# pmfA – Major fimbrial subunit in Proteus mirabilis

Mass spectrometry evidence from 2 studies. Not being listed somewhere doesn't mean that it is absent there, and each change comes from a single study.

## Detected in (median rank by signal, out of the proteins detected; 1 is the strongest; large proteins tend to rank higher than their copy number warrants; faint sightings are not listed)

cultured cells; no. 770 of 1700 (1 study)
biofilm (Proteus mirabilis with Enterococcus faecalis); no. 3200 of 5000 (1 study)
biofilm (Proteus mirabilis with Escherichia coli with Enterococcus faecalis); no. 3500 of 5700 (1 study)
biofilm (Proteus mirabilis with Escherichia coli); no. 3600 of 5300 (1 study)